Freeze-drying versus flash freezing of Klebsiella pneumoniae clinical isolate cell pellets before bead-beating: protein recovery

Cultures of a multidrug-resistant Klebsiella pneumoniae clinical isolate were each split in two. One pellet was freeze-dried and the other flash frozen in liquid nitrogen before both were bead-beaten and extracted in the same buffer. The cells are the same on both sides, so differences reflect extraction efficiency rather than biology. Proteins were identified against the reference proteome of strain HS11286.

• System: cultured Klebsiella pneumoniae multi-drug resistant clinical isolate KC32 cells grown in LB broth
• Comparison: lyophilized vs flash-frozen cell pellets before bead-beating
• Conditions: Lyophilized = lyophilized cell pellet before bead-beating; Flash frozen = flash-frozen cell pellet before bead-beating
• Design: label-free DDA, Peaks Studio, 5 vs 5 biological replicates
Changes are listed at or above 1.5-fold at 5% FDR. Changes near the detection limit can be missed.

Of 1350 proteins compared, 49 were higher and none lower in “Lyophilized” than in “Flash frozen”.

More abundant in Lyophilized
Gene name	Accession	Description	Factor	Replicates agreeing	q
rpsL	A0A0H3GU37	Small ribosomal subunit protein uS12	94-fold	5/5	0.001
rplB	A0A0H3GWL9	Large ribosomal subunit protein uL2	17-fold	5/5	0.003
lamB	A0A0H3GHG7	Maltoporin	9.1-fold	5/5	0.01
pal	A0A0H3GQC1	Peptidoglycan-associated lipoprotein	7.2-fold	5/5	0.008
rpsC	A0A0H3GU21	Small ribosomal subunit protein uS3	7-fold	5/5	0.002
KPHS_37120	A0A0H3GR29	Glycerol-3-phosphate transporter	5.9-fold	4/4	0.01
KPHS_35700	A0A0H3GSK2	Surface assembly of capsule	5.2-fold	5/5	0.03
KPHS_33710	A0A0H3H026	Enzyme	4.8-fold	4/4	0.01
rpmG	A0A0H3GYS8	Large ribosomal subunit protein bL33	4.6-fold	5/5	0.02
rplQ	A0A0H3GZ86	Large ribosomal subunit protein bL17	4.1-fold	5/5	0.01
rplP	A0A0H3H3W4	Large ribosomal subunit protein uL16	4.1-fold	5/5	0.005
KPHS_06220	A0A0H3GHS8	Carbon starvation protein	3.7-fold	5/5	0.03
ftsH	A0A0H3GTR0	ATP-dependent zinc metalloprotease FtsH	3.7-fold	5/5	0.03
KPHS_19630	A0A0H3GRG8	Pseudouridine synthase	3.5-fold	5/5	0.01
rplO	A0A0H3GYA6	Large ribosomal subunit protein uL15	3.4-fold	5/5	0.006
rpsI	A0A0H3GY63	Small ribosomal subunit protein uS9	3.4-fold	5/5	0.01
KPHS_51400	A0A0H3GXD3	Large ribosomal subunit protein bL28	3.3-fold	5/5	0.02
rpsS	A0A0H3GYB7	Small ribosomal subunit protein uS19	3.3-fold	5/5	0.002
KPHS_07290	A0A0H3GN07	Small ribosomal subunit protein bS20	3.2-fold	5/5	0.008
KPHS_23520	A0A0H3GMH3	Outer membrane pore protein N, non-specific	3.2-fold	5/5	0.03
rpsG	A0A0H3H3X4	Small ribosomal subunit protein uS7	3.1-fold	5/5	0.003
rpsR	A0A0H3GHD3	Small ribosomal subunit protein bS18	3.1-fold	5/5	0.01
mdoH	A0A0H3GMR0	Glucans biosynthesis glucosyltransferase H	3.1-fold	5/5	0.02
rpsD	A0A0H3GWI6	Small ribosomal subunit protein uS4	3.1-fold	5/5	0.004
rpmA	A0A0H3GY20	Large ribosomal subunit protein bL27	3-fold	5/5	0.003
secY	A0A0H3GZ91	Protein translocase subunit SecY	3-fold	5/5	0.04
KPHS_05190	A0A0H3GMJ0	Lipopolysaccharide export system permease protein LptF	2.9-fold	5/5	0.03
rplN	A0A0H3GZA2	Large ribosomal subunit protein uL14	2.8-fold	5/5	0.02
rpsU	A0A0H3GXT4	Small ribosomal subunit protein bS21	2.7-fold	5/5	0.002
rplX	A0A0H3GU18	Large ribosomal subunit protein uL24	2.5-fold	5/5	0.01
KPHS_48690	A0A0H3GYC0	Large ribosomal subunit protein uL3	2.3-fold	5/5	0.02
KPHS_11880	A0A0H3GNP4	Efflux pump membrane transporter	2.3-fold	5/5	0.01
rpsM	A0A0H3GU10	Small ribosomal subunit protein uS13	2.3-fold	5/5	0.004
KPHS_04990	A0A0H3GMH8	Trehalose(Maltose)-specific PTS system components IIBC	2.3-fold	5/5	0.03
rplV	A0A0H3GZA8	Large ribosomal subunit protein uL22	2.2-fold	5/5	0.01
lpp	A0A0H3GU43	Major outer membrane lipoprotein Lpp	2.2-fold	5/5	0.04
KPHS_37010	A0A0H3H0Y2	OmpK36 porin	2.2-fold	5/5	0.04
KPHS_15740	A0A0H3GQ20	Cytochrome d terminal oxidase, polypeptide subunit I	2.2-fold	5/5	0.01
KPHS_11330	A0A0H3GNJ6	Cytochrome bo(3) ubiquinol oxidase subunit 1	2.2-fold	5/5	0.008
KPHS_31710	A0A0H3GZG5	Translation initiation factor IF-3	2.1-fold	5/5	0.02
KPHS_36630	A0A0H3GW46	Fructose-specific PTS family enzyme IIB'BC component	2.1-fold	5/5	0.05
rhlE	A0A0H3GLU4	ATP-dependent RNA helicase RhlE	2-fold	5/5	0.02
rpmF	A0A0H3GVH6	Large ribosomal subunit protein bL32	1.9-fold	5/5	0.01
arnC	A0A0H3H486	Undecaprenyl-phosphate 4-deoxy-4-formamido-L-arabinose transferase	1.9-fold	5/5	0.03
KPHS_33490	A0A0H3GUQ4	Mannose-specific PTS system protein IID	1.8-fold	5/5	0.04
KPHS_49380	A0A0H3GZJ2	4-alpha-glucanotransferase	1.8-fold	5/5	0.01
rnr	A0A0H3GI27	Ribonuclease R	1.7-fold	5/5	0.02
plsB	A0A0H3GLW5	Glycerol-3-phosphate acyltransferase	1.7-fold	5/5	0.02
KPHS_00840	A0A0H3GLG0	50S ribosomal protein L31	1.7-fold	5/5	0.02

Recovery from dried pellets is higher for envelope proteins, including maltoporin LamB, the peptidoglycan-associated lipoprotein Pal, the LPS export permease LptF, SecY, FtsH, a glycerol-3-phosphate transporter and a capsule surface-assembly protein. Ribosomal proteins rise most often and most strongly, led by uS12 and uL2. These differences reflect extraction bias between preparation methods, not altered expression.